Mus musculus Aspscr1, Tether containing UBX domain for GLUT4

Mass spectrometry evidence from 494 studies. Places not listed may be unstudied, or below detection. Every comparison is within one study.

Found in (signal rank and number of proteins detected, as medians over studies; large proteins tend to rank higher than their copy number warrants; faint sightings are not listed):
  germinal vesicle oocytes | #420 of 3800 (2 studies, 330 to 510)
  full-grown oocytes | #420 of 3200 (2 studies, 360 to 470)
  mini-oocytes | #600 of 6000 (1 study)
  late 1-cell embryo | #600 of 5200 (2 studies, 470 to 740)
  late 2-cell embryo | #640 of 5200 (2 studies, 450 to 820)
  MII oocytes | #670 of 5200 (3 studies, 400 to 860)
  nucleus accumbens | #780 of 5400 (1 study)
  round spermatids | #850 of 6100 (2 studies, 800 to 900)
  oocytes | #580 of 2000 (7 studies, 380 to 900)
  1-cell embryo | #610 of 2000 (2 studies, 580 to 640)
  2-cell embryo | #590 of 1800 (2 studies, 520 to 670)
  4-cell embryo | #570 of 1700 (4 studies, 470 to 830)
  metaphase II oocytes | #600 of 1600 (1 study)
  8-cell embryo | #670 of 1900 (4 studies, 530 to 940)
  oocytes and preimplantation embryos | #800 of 2600 (1 study)
  gastruloids | #1100 of 5000 (1 study)
  embryo | #1200 of 5400 (2 studies, 440 to 1900)
  testis | #1300 of 5900 (7 studies, 600 to 4900)
  B16-F10 cells | #1500 of 7400 (1 study)
  LM3 cells | #1400 of 5800 (1 study)
  posterior presomitic mesoderm | #1600 of 7400 (1 study)
  morula | #760 of 1600 (3 studies, 450 to 1100)
  olfactory bulb | #1400 of 5200 (2 studies, 1000 to 1800)
  lens fiber cells | #950 of 2300 (1 study)
  naive CD4+ T cells | #1300 of 4200 (2 studies, 960 to 1700)
  quadriceps muscle | #1300 of 4200 (2 studies, 960 to 1700)
  liver sinusoidal endothelial cells | #1700 of 6500 (1 study)
  gonadal white adipocytes | #1900 of 7600 (1 study)
  bone marrow monocytes | #1400 of 4100 (1 study)
  anterior presomitic mesoderm | #1900 of 7500 (1 study)
  somites | #1900 of 7500 (1 study)
  E0771 cells | #1700 of 6000 (1 study)
  subcutaneous adipose tissue | #2100 of 8700 (1 study)
  thalamus | #2100 of 8800 (1 study)
  small intestine | #1700 of 5200 (1 study)
  CGR8 cells | #1800 of 6000 (1 study)
  embryonic stem cells | #1600 of 5000 (25 studies, middle half 1200 to 2200)
  bone marrow inflammatory monocytes | #1900 of 6700 (1 study)
  cortical astrocytes | #1900 of 6500 (1 study)
  gastrocnemius muscle | #1600 of 4300 (2 studies, 940 to 2200)
  B16 cells | #1800 of 5600 (1 study)
  iKras PDAC cells | #1700 of 5100 (1 study)
  proximal colon | #1900 of 5900 (1 study)
  gonadal adipose tissue | #1900 of 6400 (1 study)
  blastocyst | #1600 of 4300 (4 studies, 1300 to 2400)
  N9 microglia | #1900 of 6300 (1 study)
  preosteoclasts | #1800 of 5600 (1 study)
  forebrain | #2100 of 7600 (1 study)
  ileum | #1900 of 6100 (1 study)
  AML cells | #1800 of 5600 (1 study)
  induced regulatory T cells | #1500 of 3800 (1 study)
  spermatogonia | #1900 of 5900 (2 studies)
  spermatocytes | #2100 of 7000 (1 study)
  pluripotent stem cells | #2100 of 7000 (1 study)
  lens | #1400 of 3100 (2 studies, 1300 to 1500)
  visceral adipose tissue | #2300 of 8700 (1 study)
  distal colon | #2000 of 6000 (1 study)
  cortical neurons (Mus musculus with West Nile virus) | #1800 of 4800 (1 study)
  frontal cortex | #1900 of 5400 (2 studies, 980 to 2800)
  primary neurons | #2500 of 9200 (1 study)
  leukemia stem cells | #2000 of 6100 (2 studies, 1600 to 2500)
  bone marrow neutrophils | #1700 of 4200 (1 study)
  reticulocytes | #1200 of 2000 (1 study)
  cultured microglia | #2200 of 7000 (1 study)
  midbrain | #1900 of 5100 (1 study)
  blood progenitor cells | #2400 of 8300 (1 study)
  mammary tumor cells | #1400 of 2700 (1 study)
  Pfa1 cells | #1700 of 4100 (1 study)
  neocortex | #1900 of 5100 (1 study)
  activated B cells | #2400 of 7800 (2 studies, 2200 to 2500)
  corpus callosum | #1900 of 5100 (2 studies, 800 to 3100)
  C2C12 cells | #2200 of 6100 (2 studies, 1300 to 3000)
  BMA3.1A7 cells | #2100 of 5500 (1 study)
  neural progenitor cells | #1900 of 4600 (2 studies, 1600 to 2200)
  kidney cortex | #1200 of 1800 (1 study)
  γδT17 cells | #2200 of 6100 (1 study)
  kidney abscess (Mus musculus with Staphylococcus aureus) | #1300 of 2100 (1 study)
  lymph node T cells | #2400 of 7000 (1 study)
  spleen B cells | #2200 of 5900 (2 studies, 2200 to 2300)
  head | #2200 of 5800 (1 study)
  LLC cells | #2200 of 5500 (1 study)
  cerebellum | #2400 of 6600 (5 studies, 500 to 3600)
  hepatocytes | #2200 of 5800 (4 studies, 1600 to 4000)
  heart left ventricle | #2100 of 5000 (3 studies, 1600 to 2600)
  MPC3 cells | #1500 of 2500 (1 study)
  kidney | #2300 of 5900 (16 studies, middle half 1900 to 3000)
  retina | #2400 of 6700 (4 studies, 1400 to 4800)
  striatum | #2300 of 6100 (6 studies, 940 to 3600)
  kidney tubules | #2300 of 6100 (2 studies, 2200 to 2400)
  large intestine | #2600 of 7300 (1 study)
  liver | #2200 of 5200 (69 studies, middle half 1800 to 2500)
  lung | #2400 of 6300 (15 studies, middle half 2100 to 3300)
  marginal zone B cells | #2100 of 4900 (1 study)
  splenic marginal zone B cells | #2100 of 4900 (1 study)
  neuroblastoma tumor | #2800 of 8200 (2 studies, 2100 to 3400)
  preMegE bone marrow progenitors | #2000 of 4200 (1 study)
  lineage-negative bone marrow cells | #1900 of 4000 (1 study)
  MH22a cells | #2400 of 6300 (1 study)
  CLU177 cells | #2000 of 4100 (1 study)
  thymus | #2700 of 7800 (3 studies, 2300 to 3600)
  liver endothelial cells | #2000 of 4100 (1 study)
  NSC-34 cells | #2500 of 6300 (1 study)
  embryonic cerebral cortex | #2400 of 6200 (2 studies, 2200 to 2700)
  GT1-7 cells | #1900 of 3700 (1 study)
  skeletal muscle | #1900 of 3600 (7 studies, 1300 to 4400)
  right ventricle | #2300 of 5100 (1 study)
  right atrium | #2300 of 5500 (1 study)
  left atrium | #2400 of 5500 (1 study)
  synovial fluid cells | #1800 of 3100 (1 study)
  embryonic fibroblasts | #2600 of 6400 (17 studies, middle half 2100 to 3200)
  muscle | #1900 of 3500 (1 study)
  spleen T cells | #1900 of 3300 (1 study)
  lung tumor | #2300 of 5000 (2 studies, 1900 to 2600)
  bone marrow | #2800 of 7600 (2 studies, 2300 to 3400)
  embryo head | #2800 of 7400 (1 study)
  cerebral cortex | #2600 of 6500 (10 studies, middle half 2400 to 2900)
  muscle-tendon junction | #1900 of 3400 (1 study)
  intestine | #2800 of 7600 (3 studies, 1800 to 3200)
  CD4+ T cells | #2700 of 7100 (7 studies, 2000 to 3500)
  spleen | #2800 of 7500 (9 studies, middle half 2300 to 3400)
  NIH-3T3 cells | #2400 of 5300 (6 studies, 2100 to 3400)
  Th2 cells | #2800 of 7200 (2 studies, 2700 to 2800)
  activated CD4+ T cells | #2200 of 4600 (2 studies, 2100 to 2300)
  peritoneal macrophages | #2700 of 6800 (1 study)
  alveolar type 2 cells | #2000 of 3700 (1 study)
  bone marrow-derived macrophages | #2600 of 6200 (8 studies, middle half 2400 to 3100)
  pancreatic epithelial cells | #2400 of 5400 (1 study)
  cortical thymic epithelial cells | #1800 of 2900 (1 study)
  CD8+ T cells | #2800 of 6800 (10 studies, middle half 2400 to 3400)
  colon | #2900 of 7500 (5 studies, 2300 to 3300)
  AML12 cells | #2500 of 5600 (2 studies, 2200 to 2900)
  cortical neurons | #2600 of 5800 (6 studies, 1700 to 3200)
  cancer-associated fibroblasts | #2500 of 5500 (1 study)
  cardiac outflow tract | #2700 of 6200 (1 study)
  spinal cord | #2500 of 5300 (2 studies, 2200 to 2800)
  cecum | #2200 of 4200 (1 study)
  brain | #2700 of 5900 (28 studies, middle half 2300 to 3100)
  Hepa 1-6 cells | #2700 of 6100 (2 studies, 2600 to 2800)
  immortalized bone marrow-derived macrophages | #2300 of 4400 (5 studies, 1400 to 3000)
  diaphragm | #2700 of 6100 (1 study)
  cytotoxic T cells | #2800 of 6600 (5 studies, 2400 to 3200)
  Paneth cells (Mus musculus with Salmonella enterica) | #2400 of 4600 (1 study)
  fibroblasts | #2800 of 6400 (2 studies, 1700 to 4000)
  tenocytes | #2800 of 6200 (1 study)
  ovary | #3000 of 6900 (2 studies, 2900 to 3100)
  pancreatic cancer cells | #3000 of 7100 (1 study)
  primary hepatocytes | #2500 of 4900 (2 studies, 2500 to 2600)
  hippocampus | #2700 of 5700 (18 studies, middle half 2500 to 2900)
  soleus muscle | #2500 of 5000 (3 studies, 950 to 2800)
  B cells | #3000 of 6800 (2 studies, 1900 to 4000)
  cultured hippocampal neurons | #2400 of 4400 (1 study)
  J774A.1 cells | #2800 of 5900 (1 study)
  skin fibroblasts | #2700 of 5400 (1 study)
  blood basophils | #2200 of 3700 (1 study)
  brown adipose tissue | #3000 of 6600 (2 studies, 2700 to 3200)
  preCFU-E bone marrow progenitors | #2400 of 4400 (1 study)
  RAW264.7 cells (Mus musculus with Streptococcus suis) | #1900 of 2800 (1 study)
  pancreas | #3200 of 7400 (2 studies, 3100 to 3200)
  colon (Mus musculus with Citrobacter rodentium) | #2500 of 4700 (1 study)
  gastric epithelial cells | #2500 of 4400 (1 study)
  dorsal root ganglion | #3500 of 8800 (2 studies, 3300 to 3700)
  peripheral nerve | #2000 of 2900 (1 study)
  lung neutrophils | #2400 of 4000 (2 studies, 2000 to 2700)
  glomerulus | #3000 of 6300 (3 studies, 1900 to 3200)
  retinal progenitor cells | #2600 of 4700 (1 study)
  Paneth cells | #2500 of 4600 (1 study)
  RAW264.7 cells | #2700 of 5300 (3 studies, 2100 to 3100)
  prefrontal cortex | #2800 of 5600 (4 studies, 2000 to 3100)
  ML-1 cells | #3200 of 7000 (1 study)
  epididymal white adipose tissue | #3000 of 6200 (3 studies, 2600 to 4800)
  spinal cord neural stem cells | #2800 of 5400 (1 study)
  NCU10K cells | #2300 of 3600 (1 study)
  natural killer cells | #2600 of 4600 (2 studies, 2300 to 2800)
  BV-2 cells | #3000 of 6200 (3 studies, 2900 to 3000)
  left ventricle | #2800 of 5100 (2 studies, 2200 to 3400)
  bone marrow-derived dendritic cells | #2200 of 3200 (1 study)
  bone marrow pro/pre-B cells | #2500 of 4200 (1 study)
  spinal cord macrophages | #3500 of 8400 (1 study)
  neural stem cells | #2500 of 4000 (3 studies, 1900 to 2900)
  mIMCD-3 cells | #2800 of 5100 (2 studies, 2100 to 3500)
  lung fibroblasts | #3300 of 7100 (1 study)
  kidney glomerulus | #3700 of 8800 (1 study)
  primary myoblasts | #3000 of 6000 (1 study)
  Ba/F3 cells | #2900 of 5300 (2 studies, 2800 to 3000)
  naive CD8+ T cells | #2700 of 4700 (2 studies, 2600 to 2800)
  MutuDC cells | #3200 of 6400 (1 study)
  osteoclasts | #2300 of 3400 (1 study)
  forearm bone | #3200 of 6400 (1 study)
  pelvis | #3100 of 6100 (1 study)
  sciatic nerve | #3400 of 7000 (3 studies, 3000 to 3800)
  spinal cord stem cell cultures | #2800 of 4900 (1 study)
  colon epithelial cells | #3100 of 5800 (4 studies, 1500 to 3300)
  thoracic aorta | #3600 of 7900 (1 study)
  podocytes | #3500 of 7400 (1 study)
  femur | #3200 of 6200 (1 study)
  dentate gyrus | #2800 of 4700 (1 study)
  calvarial osteoblasts | #2900 of 4800 (1 study)
  IMG microglial cells | #3600 of 7700 (2 studies, 3500 to 3700)
  hippocampal neurons | #3500 of 7300 (2 studies, 2900 to 4100)
  microglia | #3300 of 6100 (8 studies, middle half 2700 to 3400)
  paw skin | #3500 of 6900 (2 studies)
  brain endothelial cells | #3000 of 4900 (4 studies, 1000 to 3900)
  hypothalamus | #3500 of 6700 (4 studies, 2900 to 4500)
  stomach | #3700 of 7700 (3 studies, 2800 to 3900)
  heart | #3000 of 4900 (13 studies, middle half 2400 to 3300)
  pancreatic islets | #3600 of 7200 (4 studies, 3100 to 4900)
  bEnd.3 cells | #3200 of 5300 (2 studies, 2700 to 3600)
  MEF cells | #3100 of 5100 (1 study)
  glomeruli | #4300 of 9700 (1 study)
  pancreatic cancer organoids | #3100 of 5100 (1 study)
  Hoxb8-derived neutrophils | #2700 of 3900 (1 study)
  blood myeloid cells | #3400 of 6000 (1 study)
  hematopoietic progenitor cells | #3600 of 6600 (1 study)
  intestinal organoids | #3200 of 5300 (2 studies, 3100 to 3400)
  pericytes | #3200 of 5000 (1 study)
  Neuro-2a cells | #3800 of 7200 (2 studies, 3800 to 3900)
  mast cells | #3700 of 6600 (1 study)
  macrophages | #3400 of 5500 (2 studies, 3300 to 3600)
  subcutaneous white adipose tissue | #3700 of 6100 (3 studies, 1900 to 4800)
  neural retina | #3900 of 6200 (2 studies, 3400 to 4400)
  astrocytes | #4100 of 6800 (2 studies, 3900 to 4300)
  small cell lung cancer cells | #3800 of 5700 (1 study)
  T cells | #3900 of 6100 (3 studies, 2100 to 4200)
  adipose tissue | #4100 of 6500 (1 study)
  lung adenocarcinoma cells | #3800 of 5500 (1 study)
  MIN6 cells | #4800 of 8300 (1 study)
  intestinal epithelial cells | #4700 of 7300 (1 study)
  colon epithelium (Mus musculus with Citrobacter rodentium) | #4400 of 6300 (1 study)
  muscle stem cells | #4700 of 6900 (1 study)
  hepatoma cells | #5400 of 8600 (1 study)

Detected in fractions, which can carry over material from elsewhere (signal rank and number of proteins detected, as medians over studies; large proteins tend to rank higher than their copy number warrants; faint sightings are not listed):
  liver, post-nuclear supernatant | #730 of 3800 (1 study)
  mesothelial cells, cytosol | #730 of 2600 (1 study)
  embryonic stem cells, cytosol | #870 of 3300 (1 study)
  stem cells, chromatin | #1000 of 4300 (1 study)
  cortical neuron soma, soma | #1200 of 5800 (1 study)
  astrocytes, culture medium | #940 of 3400 (1 study)
  bone marrow, cytoplasm | #1400 of 7300 (1 study)
  cortical neuron neurites, neurites | #1200 of 4500 (1 study)
  embryonic stem cells, chromatin | #2200 of 7900 (1 study)

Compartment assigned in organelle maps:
  cytoplasm | liver

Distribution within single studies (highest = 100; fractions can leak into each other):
  germinal vesicle oocytes 100, 2-cell embryo 85, 4-cell embryo 82, metaphase II oocytes 73, down to blastocyst 19
  late 1-cell embryo 100, late 2-cell embryo 100, 4-cell embryo 96, MII oocytes 94, down to blastocyst 28
  liver 100, small intestine 81, subcutaneous white adipose tissue 79, gonadal adipose tissue 77, down to stomach 46
  dorsal spinal cord 100, dorsal root ganglion 57, paw skin 55, sciatic nerve 46
  fractions of neural stem cells: cytosol 100, whole 49, nucleus 17

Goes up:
  day 4 neutrophils vs day 0 progenitors, control cells — neutrophils differentiated from mouse Hoxb8 cells for 4 days vs mouse Hoxb8 cell-derived progenitors, before differentiation — 1.7x (n=3)
  SEKI melanoma xenograft cachexia vs tumour-free controls, females — liver of BALB/c nude mice — 1.8x (n=2)
  SEKI melanoma xenograft cachexia vs tumour-free controls, males — liver of BALB/c nude mice — 2.2x (n=2)
  postnatal day 5 vs day 2 — oocytes isolated from mouse ovaries — 2.5x (n=6)
  postnatal day 10 vs day 5 — oocytes isolated from mouse ovaries — 1.6x (n=6)
  postnatal day 15 vs day 10 — oocytes isolated from mouse ovaries — 1.5x (n=6)

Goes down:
  anti-CD40 + IL-4 (40 h) vs naive — B cells purified from lymph nodes of adult C57BL/6 mice — 1.6x (n=3)
  anti-IgM (40 h) vs naive — B cells purified from lymph nodes of adult C57BL/6 mice — 1.6x (n=3)
  anti-IgM + anti-CD40 (40 h) vs naive — B cells purified from lymph nodes of adult C57BL/6 mice — 1.8x (n=3)
  anti-IgM + anti-CD40 + IL-4 (40 h) vs naive — B cells purified from lymph nodes of adult C57BL/6 mice — 1.8x (n=3)
  anti-IgM + IL-4 (40 h) vs naive — B cells purified from lymph nodes of adult C57BL/6 mice — 1.8x (n=3)
  blastocyst vs full-grown oocyte — blastocysts from C57BL/6J female x PWK/PhJ male mice, cultured in vitro from 8-cell embryos vs full-grown oocytes of C57BL/6J female mice — 6.5x (n=2)
  CD3/CD28 activation for 48 h vs non-stimulated, empty vector — primary CD4+ T cells from mice transduced with an empty vector — 1.7x (n=4)
  CD3/CD28 stimulation for 48 h vs not stimulated, Foxk1 knockout — CD8+ T cells from wild-type mice — 1.6x (n=4)
  CYLD-deficient vs wild-type, day 4 of reprogramming — mouse embryonic fibroblasts and early iPSC colonies during reprogramming with Yamanaka factors — 1.5x (n=3)
  COX10 knockout vs wild type — gastrocnemius muscle of adult male mice — 1.7x (n=3)
  osmotic stress (sucrose 450 mosm/L, 24 h) vs control medium, both mock transfected — mouse embryonic fibroblast (MEF) cells — 2.1x (n=5)
  osmotic stress (sucrose 450 mosm/L, 24 h) vs control medium, both Bpgm knockdown — mouse embryonic fibroblast (MEF) cells — 2.5x (n=5)
  4F mini-oocytes (day 21) vs in vivo fully grown oocytes — oocyte-like cells (mini-oocytes) induced in culture from mouse embryonic stem cells vs fully grown oocytes collected from ovaries of mice — 2.1x (n=3)
  8F mini-oocytes (day 21) vs in vivo fully grown oocytes — oocyte-like cells (mini-oocytes) induced in culture from mouse embryonic stem cells vs fully grown oocytes collected from ovaries of mice — 15x (n=3)
  siRNA knockdown vs negative control siRNA — cultured NG2-positive pericytes from mouse skin — 1.6x (n=3)
  Mov10l1 conditional knockout vs littermate control — testes of adult mice — 2.1x (n=5)

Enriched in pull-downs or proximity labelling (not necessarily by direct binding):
  EU-labelled vs no-EU control, 6 h of NANOG degradation — EU-RNA click-chemistry pull-downs from mouse embryonic stem cells — quantified only in EU 6 h (n=3)
  gamma1-COP-ultraID pull-down vs Ago2-ultraID pull-down, mock-treated — streptavidin pull-downs from mouse P19 cells expressing gamma1-COP-ultraID vs streptavidin pull-downs from mouse P19 cells expressing ultraID-Ago2 — 2.3x (n=3)
  R3 peptide pull-down vs A3 control peptide pull-down — pull-downs with biotinylated peptides from sciatic nerve axoplasm of mice — quantified only in R3 peptide (n=3)

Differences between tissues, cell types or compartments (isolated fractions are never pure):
  distal vs proximal colon epithelium — Mus musculus — 1.6x lower (n=4)
  dorsal spinal cord vs dorsal root ganglia — Mus musculus — 1.8x higher (n=6)
  nuclear extract vs cytosolic fraction — fractions of E14 mouse embryonic stem cells — 24x lower (n=2)
  kidney vs liver, ZT7 — Mus musculus nuclear extract — 1.7x higher (n=3)
  liver vs brain — Mus musculus — 1.4x higher (n=2)
  nucleus vs whole cell input — mouse neural stem cells — 2.9x lower (n=4)
  nucleus vs cytosol — mouse neural stem cells — 5.7x lower (n=4)
  preCFU-E vs preMegE, both wild type — Mus musculus — 1.5x lower (n=3)

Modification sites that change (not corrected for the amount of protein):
  S193 phosphorylation (Q8VBT9): 72 h of epiblast-like cell induction vs untreated — mouse embryonic stem cells (E14TG2a) differentiated towards epiblast-like cells — 2.7x lower (n=4)
  S279 phosphorylation (Q8VBT9): BCNU and auranofin (2 h) vs untreated, both stimulated with insulin — 3T3-L1 adipocytes differentiated in culture from fibroblasts — 1.5x higher (n=4)
  S279 phosphorylation (Q8VBT9): insulin stimulation vs no insulin, both untreated — 3T3-L1 adipocytes differentiated in culture from fibroblasts — quantified only in control insulin (n=4)
  S279 phosphorylation (Q8VBT9): insulin (100 nM, 10 min) vs no insulin, in control cells — mouse 3T3-L1 adipocytes differentiated in culture — 18x higher (n=6)
  S279 phosphorylation (Q8VBT9): insulin (100 nM, 10 min) vs no insulin, in dexamethasone-treated cells — mouse 3T3-L1 adipocytes differentiated in culture — 27x higher (n=4)
  S279 phosphorylation (Q8VBT9): insulin (100 nM, 10 min) vs no insulin, in MPQ-treated cells — mouse 3T3-L1 adipocytes differentiated in culture — 21x higher (n=4)
  S279 phosphorylation (Q8VBT9): chronic insulin vs untreated, both insulin-stimulated — mouse 3T3-L1 adipocytes differentiated in culture — 3.9x lower (n=4)
  S279 phosphorylation (Q8VBT9): HBSS starvation (1 h) vs fed DMEM, in ULK1-re-expressing cells — ULK1/ULK2 double knockout mouse embryonic fibroblasts — 1.6x lower (n=5)
  S279 phosphorylation (Q8VBT9): 4OHT induction of cRAF-ErT2 (2 h) vs non-induced, both with DMSO — Erk1-knockout, Erk2-null mouse embryonic stem cells expressing analogue-sensitive Erk2 Q103A and inducible cRAF-ErT2 — 3.4x higher (n=3)
  S279 phosphorylation (Q8VBT9): 1-NM-PP1 vs DMSO pretreatment, both with 4OHT induction — Erk1-knockout, Erk2-null mouse embryonic stem cells expressing analogue-sensitive Erk2 Q103A and inducible cRAF-ErT2 — 2.6x lower (n=3)
  S279 phosphorylation (Q8VBT9): Fgfr2 lacking exon 18 vs full-length Fgfr2 — mouse NMuMG mammary epithelial cells stably expressing the indicated construct — 1.6x higher (n=4)
  S284 phosphorylation (Q8VBT9): 4OHT induction of cRAF-ErT2 (2 h) vs non-induced, both with DMSO — Erk1-knockout, Erk2-null mouse embryonic stem cells expressing analogue-sensitive Erk2 Q103A and inducible cRAF-ErT2 — 2.9x higher (n=3)
  S284 phosphorylation (Q8VBT9): 1-NM-PP1 vs DMSO pretreatment, both with 4OHT induction — Erk1-knockout, Erk2-null mouse embryonic stem cells expressing analogue-sensitive Erk2 Q103A and inducible cRAF-ErT2 — 2.2x lower (n=3)
  T278 phosphorylation (Q8VBT9): insulin (100 nM, 10 min) vs no insulin, in TNF-treated cells — mouse 3T3-L1 adipocytes differentiated in culture — 7.4x higher (n=4)
  T278 phosphorylation (Q8VBT9): quizartinib (24 h) vs untreated — mouse Ba/F3 cells expressing FLT3-ITD with the insertion in the juxtamembrane domain — 2.8x lower (n=4)
  T278 phosphorylation (Q8VBT9): 4OHT induction of cRAF-ErT2 (2 h) vs non-induced, both with DMSO — Erk1-knockout, Erk2-null mouse embryonic stem cells expressing analogue-sensitive Erk2 Q103A and inducible cRAF-ErT2 — 3.1x higher (n=3)
  T278 phosphorylation (Q8VBT9): 1-NM-PP1 vs DMSO pretreatment, both with 4OHT induction — Erk1-knockout, Erk2-null mouse embryonic stem cells expressing analogue-sensitive Erk2 Q103A and inducible cRAF-ErT2 — 2.7x lower (n=3)